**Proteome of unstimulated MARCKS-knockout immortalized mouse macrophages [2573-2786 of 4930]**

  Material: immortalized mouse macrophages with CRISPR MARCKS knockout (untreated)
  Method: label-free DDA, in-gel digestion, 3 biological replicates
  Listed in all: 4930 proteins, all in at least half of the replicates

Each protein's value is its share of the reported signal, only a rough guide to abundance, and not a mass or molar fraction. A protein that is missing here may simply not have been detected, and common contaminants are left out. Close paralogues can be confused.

2573. Scyl1 [Q9EQC5]	28 ppm
2574. Otud6b [Q8K2H2]	28 ppm
2575. Rnf40 [Q3U319]	28 ppm
2576. Glrx5 [Q80Y14]	28 ppm
2577. Tyms [P07607]	28 ppm
2578. Cd63 [P41731]	28 ppm
2579. Mrpl24 [Q9CQ06]	28 ppm
2580. FRRS1 [Q8K385]	28 ppm
2581. Spcs1 [Q9D958]	28 ppm
2582. Phc2 [Q9QWH1]	28 ppm
2583. Rap2b [P61226]	28 ppm
2584. Dck [P43346]	28 ppm
2585. Arih1 [Q9Z1K5]	28 ppm
2586. Eif4e2 [Q8BMB3]	28 ppm
2587. Pik3ap1 [Q9EQ32]	28 ppm
2588. Pi4kb [Q8BKC8]	27 ppm
2589. Echdc1 [Q9D9V3]	27 ppm
2590. Gm2a [Q60648]	27 ppm
2591. Fadd [Q61160]	27 ppm
2592. Timm23 [Q9WTQ8]	27 ppm
2593. Map2k3 [O09110]	27 ppm
2594. Ndufb11 [O09111]	27 ppm
2595. Cpd [O89001]	27 ppm
2596. Cd14 [P10810]	27 ppm
2597. Rab9a [Q9R0M6]	27 ppm
2598. Bid [P70444]	27 ppm
2599. Ube2z [Q3UE37]	27 ppm
2600. Polr3c [Q9D483]	27 ppm
2601. Acox3 [Q9EPL9]	27 ppm
2602. Ap3s1 [Q9DCR2]	27 ppm
2603. Necap1 [Q9CR95]	27 ppm
2604. Smarcd2 [Q99JR8]	27 ppm
2605. Kyat3 [Q71RI9]	27 ppm
2606. Snx18 [Q91ZR2]	27 ppm
2607. Spout1 [Q3UHX9]	27 ppm
2608. Slc12a7 [Q9WVL3]	27 ppm
2609. Armc10 [Q9D0L7]	27 ppm
2610. Pdk3 [Q922H2]	27 ppm
2611. Phax [Q9JJT9]	27 ppm
2612. Lypla1 [P97823]	27 ppm
2613. Eef2kmt [Q3UZW7]	27 ppm
2614. Arap1 [Q4LDD4]	27 ppm
2615. Gorasp2 [Q99JX3]	27 ppm
2616. Pon2 [Q62086]	27 ppm
2617. Chlsn [Q9CXL3]	27 ppm
2618. Abhd14b [Q8VCR7]	27 ppm
2619. Rusf1 [Q91W34]	27 ppm
2620. Mrpl38 [Q8K2M0]	27 ppm
2621. Lsm12 [Q9D0R8]	27 ppm
2622. Zfr [O88532]	27 ppm
2623. Wbp2 [P97765]	27 ppm
2624. Urod [P70697]	27 ppm
2625. Gas7 [Q60780]	27 ppm
2626. Ppm1f [Q8CGA0]	27 ppm
2627. Mrpl49 [Q9CQ40]	27 ppm
2628. Taco1 [Q8K0Z7]	27 ppm
2629. Fmr1 [P35922]	27 ppm
2630. Esf1 [Q3V1V3]	26 ppm
2631. Gpx4 [O70325]	26 ppm
2632. Ccdc86 [Q9JJ89]	26 ppm
2633. Supt4h1a [P63271]	26 ppm
2634. Gnl1 [P36916]	26 ppm
2635. Actr1b [Q8R5C5]	26 ppm
2636. Utp25 [Q8BTT6]	26 ppm
2637. Znf207 [Q9JMD0]	26 ppm
2638. Mrpl43 [Q99N89]	26 ppm
2639. Them6 [Q80ZW2]	26 ppm
2640. Exosc3 [Q7TQK4]	26 ppm
2641. Tlr7 [P58681]	26 ppm
2642. Pgp [Q8CHP8]	26 ppm
2643. Nufip2 [Q5F2E7]	26 ppm
2644. Snap29 [Q9ERB0]	26 ppm
2645. Ptpra [P18052]	26 ppm
2646. Nol9 [Q3TZX8]	26 ppm
2647. Wars2 [Q9CYK1]	26 ppm
2648. Eif2s3y [Q9Z0N2]	26 ppm
2649. Fbxo38 [Q8BMI0]	26 ppm
2650. Nae1 [Q8VBW6]	26 ppm
2651. Nom1 [Q3UFM5]	26 ppm
2652. Ldah [Q8BVA5]	26 ppm
2653. Timeless [Q9R1X4]	26 ppm
2654. Nipsnap3b [Q9CQE1]	26 ppm
2655. Gabpa [Q00422]	26 ppm
2656. Dennd4b [Q3U1Y4]	26 ppm
2657. Rabl6 [Q5U3K5]	26 ppm
2658. Herc4 [Q6PAV2]	26 ppm
2659. Eed [Q921E6]	26 ppm
2660. Rabep1 [O35551]	26 ppm
2661. Hagh [Q99KB8]	26 ppm
2662. Mrpl21 [Q9D1N9]	26 ppm
2663. Pals2 [Q9JLB0]	26 ppm
2664. Pam16 [Q9CQV1]	26 ppm
2665. Tut4 [B2RX14]	26 ppm
2666. Ankrd17 [Q99NH0]	25 ppm
2667. Serpinb8 [O08800]	25 ppm
2668. Gga1 [Q8R0H9]	25 ppm
2669. Creb1 [Q01147]	25 ppm
2670. Vbp1 [P61759]	25 ppm
2671. Sec61g [P60060]	25 ppm
2672. Slc4a7 [Q8BTY2]	25 ppm
2673. Get4 [Q9D1H7]	25 ppm
2674. Arhgef10l [A2AWP8]	25 ppm
2675. Mndal [D0QMC3]	25 ppm
2676. Nfkb1 [P25799]	25 ppm
2677. Alad [P10518]	25 ppm
2678. Emc4 [Q9CZX9]	25 ppm
2679. Atf7 [Q8R0S1]	25 ppm
2680. Usp47 [Q8BY87]	25 ppm
2681. Cwf19l1 [Q8CI33]	25 ppm
2682. Bckdha [P50136]	25 ppm
2683. Nbea [Q9EPN1]	25 ppm
2684. Pgm3 [Q9CYR6]	25 ppm
2685. Hdhd2 [Q3UGR5]	25 ppm
2686. Igsf8 [Q8R366]	25 ppm
2687. Lancl1 [O89112]	25 ppm
2688. Mbd3 [Q9Z2D8]	25 ppm
2689. Tra2a [Q6PFR5]	25 ppm
2690. Naf1 [Q3UMQ8]	25 ppm
2691. Wdr7 [Q920I9]	25 ppm
2692. Hexim1 [Q8R409]	25 ppm
2693. Rnaseh2c [Q9CQ18]	25 ppm
2694. Cdk5rap3 [Q99LM2]	25 ppm
2695. Safb [D3YXK2]	25 ppm
2696. Stk3 [Q9JI10]	25 ppm
2697. Ndufb9 [Q9CQJ8]	25 ppm
2698. Lars2 [Q8VDC0]	25 ppm
2699. Ester hydrolase C11orf54 homolog (Q91V76)	25 ppm
2700. Pin4 [Q9CWW6]	25 ppm
2701. Coq5 [Q9CXI0]	25 ppm
2702. Slc38a2 [Q8CFE6]	24 ppm
2703. Atad2 [Q8CDM1]	24 ppm
2704. Clip1 [Q922J3]	24 ppm
2705. Mrpl28 [Q9D1B9]	24 ppm
2706. Dhrs4 [Q99LB2]	24 ppm
2707. Map3k20 [Q9ESL4]	24 ppm
2708. Fam177a1 [Q8BR63]	24 ppm
2709. Adissp [Q9D1K7]	24 ppm
2710. Keap1 [Q9Z2X8]	24 ppm
2711. Ndufb1 [P0DN34]	24 ppm
2712. Cnpy3 [Q9DAU1]	24 ppm
2713. C5ar1 [P30993]	24 ppm
2714. Pkn1 [P70268]	24 ppm
2715. Ppie [Q9QZH3]	24 ppm
2716. Unc93b1 [Q8VCW4]	24 ppm
2717. Kntc1 [Q8C3Y4]	24 ppm
2718. Rbm47 [Q91WT8]	24 ppm
2719. Pex11b [Q9Z210]	24 ppm
2720. Agfg1 [Q8K2K6]	24 ppm
2721. Iscu [Q9D7P6]	24 ppm
2722. Dcp1a [Q91YD3]	24 ppm
2723. Ltn1 [Q6A009]	24 ppm
2724. Ube2s [Q921J4]	24 ppm
2725. Pxn [Q8VI36]	24 ppm
2726. Vps33b [P59016]	24 ppm
2727. Rab8a [P55258]	24 ppm
2728. Ctr9 [Q62018]	24 ppm
2729. Sec62 [Q8BU14]	24 ppm
2730. Sel1l [Q9Z2G6]	24 ppm
2731. Frg1 [P97376]	24 ppm
2732. Bud31 [Q6PGH1]	24 ppm
2733. Prkra [Q9WTX2]	24 ppm
2734. Tuba1a [P68369]	24 ppm
2735. Dcakd [Q8BHC4]	24 ppm
2736. Rbbp5 [Q8BX09]	24 ppm
2737. Kti12 [Q9D1R2]	24 ppm
2738. Pgpep1 [Q9ESW8]	24 ppm
2739. Ubl4a [P21126]	24 ppm
2740. Zbtb8os [Q505B7]	24 ppm
2741. Rnf114 [Q9ET26]	23 ppm
2742. Preb [Q9WUQ2]	23 ppm
2743. Irf2bpl [Q8K3X4]	23 ppm
2744. Arfgap1 [Q9EPJ9]	23 ppm
2745. Mrpl41 [Q9CQN7]	23 ppm
2746. Spg21 [Q9CQC8]	23 ppm
2747. Adnp [Q9Z103]	23 ppm
2748. Ntpcr [Q9CQA9]	23 ppm
2749. Glmn [Q8BZM1]	23 ppm
2750. Septin8 [Q8CHH9]	23 ppm
2751. Apip [Q9WVQ5]	23 ppm
2752. Srfbp1 [Q9CZ91]	23 ppm
2753. Anapc5 [Q8BTZ4]	23 ppm
2754. Ube2q1 [Q7TSS2]	23 ppm
2755. Lpcat3 [Q91V01]	23 ppm
2756. Ubr2 [Q6WKZ8]	23 ppm
2757. Dpm3 [Q9D1Q4]	23 ppm
2758. Lrrfip1 [Q3UZ39]	23 ppm
2759. Apoo [Q9DCZ4]	23 ppm
2760. Wrnip1 [Q91XU0]	23 ppm
2761. Aip [O08915]	23 ppm
2762. Itsn2 [Q9Z0R6]	23 ppm
2763. Csnk1d [Q9DC28]	23 ppm
2764. Cul4a [Q3TCH7]	23 ppm
2765. Slx9 [P58468]	23 ppm
2766. B4galt1 [P15535]	23 ppm
2767. Ndc1 [Q8VCB1]	23 ppm
2768. Fam3c [Q91VU0]	23 ppm
2769. Camk2g [Q923T9]	23 ppm
2770. Cwc22 [Q8C5N3]	23 ppm
2771. Toe1 [Q9D2E2]	23 ppm
2772. Gfm2 [Q8R2Q4]	23 ppm
2773. Abcb1b [P06795]	23 ppm
2774. S100a10 [P08207]	23 ppm
2775. Txndc9 [Q9CQ79]	23 ppm
2776. Ttc38 [A3KMP2]	23 ppm
2777. Vamp7 [P70280]	23 ppm
2778. Ctsl [P06797]	23 ppm
2779. Prrc1 [Q3UPH1]	23 ppm
2780. Rpa2 [Q62193]	23 ppm
2781. Hars2 [Q99KK9]	23 ppm
2782. Mrps25 [Q9D125]	23 ppm
2783. Ngdn [Q9DB96]	23 ppm
2784. Prp4k [Q61136]	23 ppm
2785. Rtf1 [A2AQ19]	23 ppm
2786. Eif2ak2 [Q03963]	22 ppm